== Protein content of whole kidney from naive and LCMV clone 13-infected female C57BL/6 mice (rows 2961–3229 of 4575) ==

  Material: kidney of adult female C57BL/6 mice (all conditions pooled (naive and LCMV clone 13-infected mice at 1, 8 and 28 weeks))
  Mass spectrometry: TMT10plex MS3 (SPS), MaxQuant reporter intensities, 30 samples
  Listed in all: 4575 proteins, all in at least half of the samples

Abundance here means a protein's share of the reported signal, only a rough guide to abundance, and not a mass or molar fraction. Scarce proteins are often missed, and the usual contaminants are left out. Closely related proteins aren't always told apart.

Gene name	Protein	Amount (ppm)
Rbms1/Rbms3	RNA-binding motif, single-stranded-interacting protein 1	13
Bcl2l1	Bcl-2-like protein 1	13
Pds5a	Sister chromatid cohesion protein PDS5 homolog A	13
Map2k6	Dual specificity mitogen-activated protein kinase kinase 6	13
Pde12	2',5'-phosphodiesterase 12	13
Vps36	Vacuolar protein-sorting-associated protein 36	13
Tmx3	Protein disulfide-isomerase TMX3	13
Slc2a5	Solute carrier family 2, facilitated glucose transporter member 5	13
Pelo	Protein pelota homolog	13
Paf1	RNA polymerase II-associated factor 1 homolog	13
Specc1/Shc3	Cytospin-B	13
Sco2	Protein SCO2 homolog, mitochondrial	13
Znf512	Zinc finger protein 512	13
Casp3	Caspase-3	13
Tax1bp1	Tax1-binding protein 1 homolog	13
Ddx42	ATP-dependent RNA helicase DDX42	13
Chid1	Chitinase domain-containing protein 1	13
Ubxn6	UBX domain-containing protein 6	13
Hectd3	E3 ubiquitin-protein ligase HECTD3	13
Tapt1	Transmembrane anterior posterior transformation protein 1	12
Pip4k2b	Phosphatidylinositol 5-phosphate 4-kinase type-2 beta	12
Helb	DNA helicase B	12
Mrps26	Small ribosomal subunit protein mS26	12
Pde4c	3',5'-cyclic-AMP phosphodiesterase 4C	12
Pnn	Pinin	12
Mark3/Mark1	MAP/microtubule affinity-regulating kinase 3	12
Cpsf7	Cleavage and polyadenylation specificity factor subunit 7	12
Ralbp1	RalA-binding protein 1	12
Ctsf	Cathepsin F	12
Slc27a4	Long-chain fatty acid transport protein 4	12
Romo1	Reactive oxygen species modulator 1	12
Trip10	Cdc42-interacting protein 4	12
Dock7	Dedicator of cytokinesis protein 7	12
Plin1	Perilipin-1	12
Psmb10	Proteasome subunit beta type-10	12
Parp3	Protein mono-ADP-ribosyltransferase PARP3	12
Clmn	Calmin	12
Myo7a	Unconventional myosin-VIIa	12
Cog2	Conserved oligomeric Golgi complex subunit 2	12
Atp11c	Phospholipid-transporting ATPase 11C	12
Pex19	Peroxisomal biogenesis factor 19	12
Enpp4	Bis(5'-adenosyl)-triphosphatase enpp4	12
Trappc6b	Trafficking protein particle complex subunit 6B	12
Gnl1	Guanine nucleotide-binding protein-like 1	12
Creld1	Protein disulfide isomerase Creld1	12
Dtnb	Dystrobrevin beta	12
P01631	Ig kappa chain V-II region 26-10	12
Dhx30	ATP-dependent RNA helicase DHX30	12
Trim56	E3 ubiquitin-protein ligase TRIM56	12
Zc3hav1	Zinc finger CCCH-type antiviral protein 1	12
Mt-Cyb	Cytochrome b	12
Ggt5	Glutathione hydrolase 5 proenzyme	12
Pdcd4	Programmed cell death protein 4	12
Nup43	Nucleoporin Nup43	12
Zbtb8os	Protein archease	12
Ca15	Carbonic anhydrase 15	12
Eif2b1	Translation initiation factor eIF2B subunit alpha	12
Dtd1	D-aminoacyl-tRNA deacylase 1	12
Tefm	Transcription elongation factor, mitochondrial	12
Cux1	Protein CASP	12
Arhgap17	Rho GTPase-activating protein 17	12
Cog5	Conserved oligomeric Golgi complex subunit 5	12
Tcn2	Transcobalamin-2	12
Numbl	Numb-like protein	12
Mien1	Migration and invasion enhancer 1	12
Snx17	Sorting nexin-17	12
Orm1	Alpha-1-acid glycoprotein 1	12
Brcc3	Lys-63-specific deubiquitinase BRCC36	12
Gpt	Alanine aminotransferase 1	12
Myo19	Unconventional myosin-XIX	12
Pdlim7	PDZ and LIM domain protein 7	12
Dnajc19	Mitochondrial import inner membrane translocase subunit TIM14	12
Prune1	Exopolyphosphatase PRUNE1	12
Inhca	Inhibitor of carbonic anhydrase	12
Cpd	Carboxypeptidase D	12
Zyx	Zyxin	12
Mfn1	Mitofusin-1	12
Paox	Peroxisomal N(1)-acetyl-spermine/spermidine oxidase	12
Pycr2	Pyrroline-5-carboxylate reductase 2	12
Mfge8	Lactadherin	12
Tatdn1	Deoxyribonuclease TATDN1	12
Slc16a10	Monocarboxylate transporter 10	12
Slc22a7	Solute carrier family 22 member 7	12
Mapk9/Mapk8/Mapk10	Mitogen-activated protein kinase 9	12
Bcap29	B-cell receptor-associated protein 29	12
Apoc3	Apolipoprotein C-III	12
Tmbim6	Bax inhibitor 1	12
Cnnm3	Metal transporter CNNM3	12
Fam98a	Protein FAM98A	12
Oxr1	Oxidation resistance protein 1	12
Mtr	Methionine synthase	12
Gatb	Glutamyl-tRNA(Gln) amidotransferase subunit B, mitochondrial	12
Wdfy3	WD repeat and FYVE domain-containing protein 3	12
Setd3	Actin-histidine N-methyltransferase	11
Plekhf1	Pleckstrin homology domain-containing family F member 1	11
Mbl2	Mannose-binding protein C	11
Rbp4	Retinol-binding protein 4	11
Slc5a3	Sodium/myo-inositol cotransporter	11
Snrpb2	U2 small nuclear ribonucleoprotein B''	11
Me2	NAD-dependent malic enzyme, mitochondrial	11
Rgl3	Ral guanine nucleotide dissociation stimulator-like 3	11
Ergic2	Endoplasmic reticulum-Golgi intermediate compartment protein 2	11
Fam114a2	Protein FAM114A2	11
Naalad2	N-acetylated-alpha-linked acidic dipeptidase 2	11
Pm20d1	N-fatty-acyl-amino acid synthase/hydrolase PM20D1	11
Chmp5	Charged multivesicular body protein 5	11
Ilvbl	2-hydroxyacyl-CoA lyase 2	11
Inpp1	Inositol polyphosphate 1-phosphatase	11
Rbx1	E3 ubiquitin-protein ligase RBX1	11
Fam234a	Protein FAM234A	11
Nfia	Nuclear factor 1 A-type	11
Aqp4	Aquaporin-4	11
P3h2	Prolyl 3-hydroxylase 2	11
Ikbkb	Inhibitor of nuclear factor kappa-B kinase subunit beta	11
Adpgk	ADP-dependent glucokinase	11
Dennd4c	DENN domain-containing protein 4C	11
Afmid	Kynurenine formamidase	11
Ifit3	Interferon-induced protein with tetratricopeptide repeats 3	11
Sema4d	Semaphorin-4D	11
Efl1	Elongation factor-like GTPase 1	11
Psph	Phosphoserine phosphatase	11
Tmsb4x	Thymosin beta-4	11
Prpsap2	Phosphoribosyl pyrophosphate synthase-associated protein 2	11
Thoc1	THO complex subunit 1	11
Psmd9	26S proteasome non-ATPase regulatory subunit 9	11
Fip1l1	Pre-mRNA 3'-end-processing factor FIP1	11
Tmem33	Transmembrane protein 33	11
Cog4	Conserved oligomeric Golgi complex subunit 4	11
Rab3a	Ras-related protein Rab-3A	11
Pex1	Peroxisomal ATPase PEX1	11
Srsf9	Serine/arginine-rich splicing factor 9	11
Nhp2	H/ACA ribonucleoprotein complex subunit 2	11
Atxn2	Ataxin-2	11
Fxn	Frataxin, mitochondrial	11
Prp4k	Serine/threonine-protein kinase PRP4 homolog	11
Supt6h	Transcription elongation factor SPT6	11
Sncg	Gamma-synuclein	11
Tmem9	Proton-transporting V-type ATPase complex assembly regulator TMEM9	11
Lztfl1	Leucine zipper transcription factor-like protein 1	11
Synj1	Synaptojanin-1	11
Lamtor1	Ragulator complex protein LAMTOR1	11
Ppp1cc	Serine/threonine-protein phosphatase PP1-gamma catalytic subunit	11
Slco2a1	Solute carrier organic anion transporter family member 2A1	11
Xpnpep3	Xaa-Pro aminopeptidase 3	11
Atp2a3	Sarcoplasmic/endoplasmic reticulum calcium ATPase 3	11
Pml	Protein PML	11
Slc11a2	Natural resistance-associated macrophage protein 2	11
Acnat2	Acyl-coenzyme A amino acid N-acyltransferase 2	11
Rbm10	RNA-binding protein 10	11
Gucy1b1	Guanylate cyclase soluble subunit beta-1	11
Arhgap10	Rho GTPase-activating protein 10	11
Thoc2	THO complex subunit 2	11
Smim12	Small integral membrane protein 12	11
Vps51	Vacuolar protein sorting-associated protein 51 homolog	11
Prkca	Protein kinase C alpha type	11
Nadsyn1	Glutamine-dependent NAD(+) synthetase	11
Muc1	Mucin-1	11
Rab6b	Ras-related protein Rab-6B	11
Arhgef1	Rho guanine nucleotide exchange factor 1	11
Grsf1	G-rich sequence factor 1	11
Golga3	Golgin subfamily A member 3	11
Stk3	Serine/threonine-protein kinase 3	11
Stxbp6	Syntaxin-binding protein 6	11
Serpinb8	Serpin B8	11
Snw1	SNW domain-containing protein 1	11
Ctsl	Procathepsin L	11
Slc9a1	Sodium/hydrogen exchanger 1	11
Bola2	BolA-like protein 2	11
Efnb1	Ephrin-B1	11
Vps8	Vacuolar protein sorting-associated protein 8 homolog	11
Cpsf1	Cleavage and polyadenylation specificity factor subunit 1	11
Hkdc1	Hexokinase HKDC1	11
Snu13	NHP2-like protein 1	11
Galnt3	Polypeptide N-acetylgalactosaminyltransferase 3	11
Igbp1	Immunoglobulin-binding protein 1	11
Mup3/Mup4	Major urinary protein 3	11
Taok3	Serine/threonine-protein kinase TAO3	11
Ybx3	Y-box-binding protein 3	11
Stam	Signal transducing adapter molecule 1	11
Mrpl20	Large ribosomal subunit protein bL20m	11
Slc25a36	Solute carrier family 25 member 36	10
Bckdk	Branched-chain alpha-ketoacid dehydrogenase kinase	10
Ankrd28	Serine/threonine-protein phosphatase 6 regulatory ankyrin repeat subunit A	10
Slc9a3	Sodium/hydrogen exchanger 3	10
Ppp3r1	Calcineurin subunit B type 1	10
Selenot	Thioredoxin reductase-like selenoprotein T	10
Chchd2	Coiled-coil-helix-coiled-coil-helix domain-containing protein 2	10
Rsl1d1	Ribosomal L1 domain-containing protein 1	10
Misp	Mitotic interactor and substrate of PLK1	10
Dcakd	Dephospho-CoA kinase domain-containing protein	10
Jak1	Tyrosine-protein kinase JAK1	10
Ipo9	Importin-9	10
Mrpl53	Large ribosomal subunit protein mL53	10
P33monox	Putative monooxygenase p33MONOX	10
Pik3r1	Phosphatidylinositol 3-kinase regulatory subunit alpha	10
Lyrm4	LYR motif-containing protein 4	10
Nipsnap3b	Protein NipSnap homolog 3B	10
Rab3gap1	Rab3 GTPase-activating protein catalytic subunit	10
Hexa	Beta-hexosaminidase subunit alpha	10
Mtm1	Myotubularin	10
Ptgs1	Prostaglandin G/H synthase 1	10
Azgp1	Zinc-alpha-2-glycoprotein	10
Sun1	SUN domain-containing protein 1	10
Vps4a	Vacuolar protein sorting-associated protein 4A	10
Ankrd17	Ankyrin repeat domain-containing protein 17	10
Znfx1	NFX1-type zinc finger-containing protein 1	10
Edf1	Endothelial differentiation-related factor 1	10
Tamm41	Phosphatidate cytidylyltransferase, mitochondrial	10
Tubb3	Tubulin beta-3 chain	10
Ly6c1	Lymphocyte antigen 6C1	10
Rab12	Ras-related protein Rab-12	10
Pycard	Apoptosis-associated speck-like protein containing a CARD	10
Plekhg3	Pleckstrin homology domain-containing family G member 3	10
Pnkp	Bifunctional polynucleotide phosphatase/kinase	10
Elac2	Zinc phosphodiesterase ELAC protein 2	10
Rtkn	Rhotekin	10
Atrx	Transcriptional regulator ATRX	10
Zzef1	Zinc finger ZZ-type and EF-hand domain-containing protein 1	10
Tppp3	Tubulin polymerization-promoting protein family member 3	10
Vrk1	Serine/threonine-protein kinase VRK1	10
Tsg101	Tumor susceptibility gene 101 protein	10
Spag7	Sperm-associated antigen 7	10
Cul4a	Cullin-4A	10
Bnip3	BCL2/adenovirus E1B 19 kDa protein-interacting protein 3	10
Pex5	Peroxisomal targeting signal 1 receptor	10
Fblim1	Filamin-binding LIM protein 1	10
Higd1a	HIG1 domain family member 1A, mitochondrial	10
Sppl2a	Signal peptide peptidase-like 2A	10
Trappc4	Trafficking protein particle complex subunit 4	10
Prkra	Interferon-inducible double-stranded RNA-dependent protein kinase activator A	9.9
Pcnp	PEST proteolytic signal-containing nuclear protein	9.9
Fto	Alpha-ketoglutarate-dependent dioxygenase FTO	9.9
Nup107	Nuclear pore complex protein Nup107	9.9
Trim47	E3 ubiquitin-protein ligase TRIM47	9.9
Pym1	Partner of Y14 and mago	9.9
Uros	Uroporphyrinogen-III synthase	9.9
Mrpl40	Large ribosomal subunit protein mL40	9.9
Aldh1a7	Aldehyde dehydrogenase, cytosolic 1	9.8
Adrm1	Proteasomal ubiquitin receptor ADRM1	9.8
Smarca2	SWI/SNF-related matrix-associated actin-dependent regulator of chromatin subfamily A member 2	9.8
Nectin2	Nectin-2	9.8
Bud31	Protein BUD31 homolog	9.8
Pard6b	Partitioning defective 6 homolog beta	9.8
Ufsp2	Ufm1-specific protease 2	9.8
Cdc42bpa	Serine/threonine-protein kinase MRCK alpha	9.8
Cttnbp2nl	CTTNBP2 N-terminal-like protein	9.8
Lrrc1	Leucine-rich repeat-containing protein 1	9.8
Aspscr1	Tether containing UBX domain for GLUT4	9.8
Ank2	Ankyrin-2	9.8
Rpe	Ribulose-phosphate 3-epimerase	9.8
Skic8	Superkiller complex protein 8	9.8
Mrpl55	Large ribosomal subunit protein mL55	9.7
Mrps18a	Large ribosomal subunit protein mL66	9.7
Uck1	Uridine-cytidine kinase 1	9.7
Ik	Protein Red	9.7
Hsdl1	Inactive hydroxysteroid dehydrogenase-like protein 1	9.7
Vta1	Vacuolar protein sorting-associated protein VTA1 homolog	9.7
Mtg1	Mitochondrial ribosome-associated GTPase 1	9.7
Dctn6	Dynactin subunit 6	9.7
Arfgap3	ADP-ribosylation factor GTPase-activating protein 3	9.6
Abcb6	ATP-binding cassette sub-family B member 6	9.6
Ceacam2	Cell adhesion molecule CEACAM2	9.6
Pigr	Polymeric immunoglobulin receptor	9.6
Ctbp2	C-terminal-binding protein 2	9.6
Rbm22	Pre-mRNA-splicing factor RBM22	9.6
Mgat2	Alpha-1,6-mannosyl-glycoprotein 2-beta-N-acetylglucosaminyltransferase	9.6
Ccdc6	Coiled-coil domain-containing protein 6	9.6
Nedd4l	E3 ubiquitin-protein ligase NEDD4-like	9.6
Dock5	Dedicator of cytokinesis protein 5	9.6